Polar metabolites in blood plasma of saline-fed wild-type mice (CE-FTMS)

Blood plasma was collected from 7-month-old wild-type mice that had received saline by mouth five times a week for four months. They served as controls in a study testing whether the probiotic Bifidobacterium breve MCC1274 changes circulating metabolites in the AppNL-G-F knock-in model of amyloid pathology. Small water-soluble metabolites were extracted with methanol, passed through a 5 kDa filter to remove proteins, and measured by capillary electrophoresis coupled to Fourier-transform mass spectrometry.

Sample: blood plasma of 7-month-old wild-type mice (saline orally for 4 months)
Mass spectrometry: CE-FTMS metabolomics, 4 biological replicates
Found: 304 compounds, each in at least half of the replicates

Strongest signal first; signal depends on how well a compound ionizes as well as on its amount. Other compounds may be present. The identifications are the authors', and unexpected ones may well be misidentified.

Lactic acid; Glutamine; Leucine; Urea: seen in 2 of 4; Valine; Phenylalanine; Lysine; Isoleucine; Tryptophan; Creatine; Arginine; Betaine; Citric acid; Proline; Alanine; Methionine; Threonine; Glycerol: seen in 3 of 4; O-Acetylcarnitine; Glycerophosphocholine; Taurine; Carnitine; Tyrosine: seen in 2 of 4; Citrulline; Choline; Glutathione disulfide; Histidine: seen in 2 of 4; Serine.
Glycine; Ornithine; Uric acid; Stachydrine: seen in 3 of 4; Succinic acid; Malic acid; 3-Hydroxybutyric acid; Asparagine; Glutamic acid; 3-Methylhistidine or 1-Methylhistidine; Allantoin; gamma-Glutamylglutamine; Hydroxyproline; Cysteine-glutathione disulfide; N6-Methyllysine; Trimethylamine N-oxide; Dimethylglycine; Pipecolic acid; Gluconic acid; Cystine; Trigonelline; Indoxyl sulfate; CAR 4:0; Nicotinamide; 2-Oxoglutaric acid; Creatinine: seen in 2 of 4; Methionine sulfoxide; Uracil.
Uridine; cis-Aconitic acid; 2-Hydroxybutyric acid; Phosphorylcholine; Cytidine; gamma-Butyrobetaine; Threonic acid; Propionylcarnitine; gamma-Glutamylglycine; gamma-Glutamylisoleucine or gamma-Glutamylleucine; Isocitric acid: seen in 2 of 4; gamma-Glutamyllysine; Thymine; gamma-Glutamylalanine; 4-Oxoproline; Aspartic acid; Gluconolactone; Isethionic acid; 2-Hydroxyvaleric acid; Guanidoacetic acid; Glycolic acid; Lauric acid; N6,N6,N6-Trimethyllysine; gamma-Glutamylarginine; N1-Methyl-4-pyridone-5-carboxamide; 2,3-Bisphosphoglyceric acid; Glycerol 3-phosphate; Thymidine.
Anserine; Pyruvic acid; Sarcosine; ADMA; Kynurenine; Cystathionine; gamma-Glutamylserine; 4-Guanidinobutyric acid; N6-Acetyllysine; gamma-Glutamylvaline; 2-Oxoisovaleric acid; Hippuric acid; Hypotaurine; gamma-Glutamylmethionine; gamma-Glutamylphenylalanine; gamma-Glutamylthreonine; 5-Oxoproline; 4-Acetamidobutanoic acid; 4-Hydroxyphenylpyruvic acid; Ribulose 5-phosphate; Pantothenic acid; Deoxyuridine: seen in 3 of 4; gamma-Glutamyltyrosine; gamma-Glutamylcitrulline; Deoxycytidine; Glyceric acid; Homocitrulline; 5-Hydroxylysine.
Spermidine; Glucuronic acid; Fructosyl-valine; N-Acetylhistidine; Glucose 6-phosphate; 3-Phenylpropionic acid; Taurocholic acid; N-Acetylglycine; S-Methylcysteine; Ethanolamine; 1-Methylnicotinamide; Thiamine; SDMA; 6-Aminohexanoic acid: seen in 3 of 4; S-Sulfocysteine; Ophthalmic acid; Salicylic acid: seen in 2 of 4; Guanidinosuccinic acid; Homoserine; N-Acetylphenylalanine; gamma-Glutamylasparagine; 2-Hydroxy-4-methylvaleric acid; Urocanic acid; beta-Alanine; Phenol: seen in 3 of 4; Pyridoxal; N-Acetyllysine; gamma-Glutamylglutamic acid.
Homoarginine; trans-Glutaconic acid; Isovalerylalanine; Argininosuccinic acid; N-Acetylserine; Carboxymethyllysine; CAR 5:0; Cholic acid; N-Acetylleucine: seen in 3 of 4; N-Methylarginine; Carnosine; Phosphoethanolamine; 1-Methyl-4-imidazoleacetic acid; ATP; Glucaric acid; N-Methylproline; 1-Methyladenosine; gamma-Glutamylhistidine; N-Acetyltryptophan; gamma-Glutamyltryptophan; Acetoacetamide; Imidazolelactic acid; AMP; ADP; 3-Phosphoglyceric acid; N-Acetylglutamic acid; Homocarnosine; S-Methylglutathione.
N-Acetylalanine; 3-Hydroxy-3-methylglutaric acid; Serotonin; Thiamine phosphate; N-Acetylglutamine; gamma-Glu-Val-Gly; Glucosamine or Galactosamine; threo-beta-Methylaspartic acid: seen in 3 of 4; Picolinic acid: seen in 2 of 4; N8-Acetylspermidine; Galacturonic acid; Orotic acid; Indole-3-propionic acid; Acetoacetic acid: seen in 2 of 4; Dihydrobiopterin; N-Acetylaspartic acid; N-Acetylmethionine; 2-Methylserine; 7-Methylguanine; gamma-Glutamylornithine: seen in 2 of 4; Xanthosine; CMP-N-acetylneuraminic acid; Ascorbic acid 2-sulfate; Betonicine; N-Acetylneuraminic acid; S-Methylmethionine; Myristoleic acid; N-Glycolylneuraminic acid.
5-Aminolevulinic acid; Phosphocreatine; 6-Hydroxyhexanoic acid; N-Acetyl-beta-alanine; 5-Methyl-2'-deoxycytidine; N-Formylmethionine; Azelaic acid: seen in 3 of 4; Sedoheptulose 7-phosphate; S-Adenosylhomocysteine; Trimethylamine: seen in 3 of 4; Gly-Asp; N1-Methylguanosine; Thiazolidine-4-carboxylic acid; S-Adenosylmethionine; 3-Ureidopropionic acid; gamma-Glutamyltaurine: seen in 2 of 4; Putrescine; Glucose 1-phosphate: seen in 3 of 4; 3-Methoxytyrosine; Riboflavin; Glyoxylic acid: seen in 2 of 4; 4-Pyridoxic acid; 3-Hydroxykynurenine; Imidazole-4-acetic acid; N-Acetyltyrosine; N-Acetylasparagine; Gly-Gly; O-Sulfoserine: seen in 3 of 4.
myo-Inositol phosphate; Fructose 6-phosphate: seen in 3 of 4; 8-Hydroxyoctanoic acid; Mevalonic acid; N-Acetylglucosamine 1-phosphate; Sulfotyrosine; Homoserine lactone: seen in 3 of 4; Histamine; FAD; ADP-ribose; 3-Amino-2-piperidone; CAR 8:0; Quinolinic acid: seen in 3 of 4; Ribose 5-phosphate; Xylulose 5-phosphate; Glutathione: seen in 2 of 4; 1-Methylhistamine; 2,6-Diaminopimelic acid; Imidazolepropionic acid; 4-Aminohippuric acid; 3-Methylhistamine; Lipoamide; CAR 12:0; 1-Methyluric acid; Prostaglandin E2: seen in 2 of 4; Spermine; N-Acetylmuramic acid: seen in 3 of 4; UMP.
N-Acetylornithine; 3-Aminobutyric acid: seen in 2 of 4; 2,5-Dihydroxybenzoic acid: seen in 2 of 4; N-Formylkynurenine; 5'-Methylthioadenosine; Indole-3-carboxylic acid: seen in 3 of 4; 10-Hydroxydecanoic acid; dGDP; Indole-3-acetic acid: seen in 3 of 4; Ferulic acid: seen in 2 of 4; S-Carboxymethylcysteine; Dihydroxyacetone phosphate: seen in 2 of 4; Kynurenic acid: seen in 3 of 4; Cysteine: seen in 2 of 4; cAMP: seen in 3 of 4; Nicotinamide riboside; UDP-glucose or UDP-galactose: seen in 2 of 4; N-Acetylputrescine; Tyrosine methyl ester; GMP: seen in 2 of 4; N-Formylanthranilic acid: seen in 2 of 4; 3-Guanidinopropionic acid: seen in 3 of 4; Saccharopine: seen in 3 of 4; Formiminoglutamic acid: seen in 3 of 4; UDP: seen in 2 of 4; Ascorbate 2-phosphate: seen in 2 of 4; 5-Methylcytosine; 5-Hydroxyindoleacetic acid: seen in 2 of 4.
UTP: seen in 2 of 4; N-Acetylglucosylamine; GDP: seen in 2 of 4; beta-Tyrosine: seen in 2 of 4; Biopterin: seen in 3 of 4; Adenosine; 3-Methyladenine: seen in 3 of 4; Decarboxylated S-adenosylmethionine: seen in 3 of 4; CAR 3:0;DC: seen in 3 of 4; UDP-N-acetylglucosamine or UDP-N-acetylgalactosamine: seen in 2 of 4; Metanephrine; gamma-Glutamylaspartic acid: seen in 2 of 4; Orotidine: seen in 2 of 4; beta-Alanyl-lysine; N6-Methyl-2'-deoxyadenosine; Glucosaminic acid: seen in 2 of 4; 4-Methyl-5-thiazoleethanol; Tyr-Glu; Norepinephrine or 6-Hydroxydopamine: seen in 2 of 4; Homocystine: seen in 2 of 4; Pyridoxine: seen in 2 of 4; Methylguanidine: seen in 2 of 4; Pyridoxamine: seen in 2 of 4; 4-(beta-Acetylaminoethyl)imidazole: seen in 2 of 4.

Lactate and the abundant circulating amino acids (glutamine, the branched-chain amino acids, phenylalanine, lysine) lead the list, with urea among them, as expected for plasma. Carnitine and acetylcarnitine, creatine, betaine and taurine are also prominent. Microbe- and diet-linked compounds such as trimethylamine N-oxide, indoxyl sulfate, stachydrine and trigonelline appear at lower levels.